Title: Cecal contents of 129S6/SvEvTac mice on high-fat diet with vancomycin versus placebo

129S6/SvEvTac mice were given vancomycin (1 g/L) or placebo in drinking water from 6 weeks of age and fed a 60%-fat diet from 7 to 11 weeks. Cecal contents were collected after a two-hour fast and analysed by hydrophilic interaction LC-MS in negative ion mode. Vancomycin stays largely in the gut when given orally and mainly depletes Gram-positive bacteria.

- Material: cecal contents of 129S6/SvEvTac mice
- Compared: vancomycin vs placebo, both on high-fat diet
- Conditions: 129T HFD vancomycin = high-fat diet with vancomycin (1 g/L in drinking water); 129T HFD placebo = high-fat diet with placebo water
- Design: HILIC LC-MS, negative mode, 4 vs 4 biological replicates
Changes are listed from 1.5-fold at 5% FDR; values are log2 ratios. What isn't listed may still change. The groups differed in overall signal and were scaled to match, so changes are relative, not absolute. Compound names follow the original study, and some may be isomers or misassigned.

Of 49 compounds tested, 7 were higher and 13 lower in “129T HFD vancomycin” than in “129T HFD placebo”.

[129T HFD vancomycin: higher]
- Orotic acid [+4.2, q=0.0001]
- 3-Hydroxybutyric acid [+3.7, q=0.0001]
- Glucuronic acid [+3.7, q=2e-05]
- Succinic acid [+1.5, q=0.008]
- 3-Hydroxybenzoic acid [+1.3, q=0.05]
- Lactose [+1.1, q=0.02]
- Sucrose [+0.8, q=0.04]

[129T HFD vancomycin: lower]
- Cholic acid [-8.0, q=0.0006]
- Chenodeoxycholic acid [-6.6, q=0.0004]
- Xanthine [-3.2, q=0.0006]
- Hypoxanthine [-2.8, q=0.0006]
- Hexose [-2.3, q=0.0002]
- Guanine [-1.9, q=0.002]
- Hydroxyphenylacetic acid [-1.9, q=0.03]
- Nicotinic acid [-1.6, q=0.01]
- Cytidine [-1.5, q=0.006]
- 2-Hydroxyglutaric acid [-1.5, q=0.02]
- Pantothenic acid [-1.1, q=0.05]
- 4-Hydroxybenzaldehyde [-1.0, q=0.05]
- Thymine [-0.8, q=0.04]

Unconjugated bile acids collapse with vancomycin: cholic acid falls about 260-fold and chenodeoxycholic acid about 100-fold. Gut bacteria free these bile acids from their taurine conjugates, so the drop fits a loss of the bacteria that do this. Orotic acid, 3-hydroxybutyric acid and glucuronic acid rise more than 10-fold.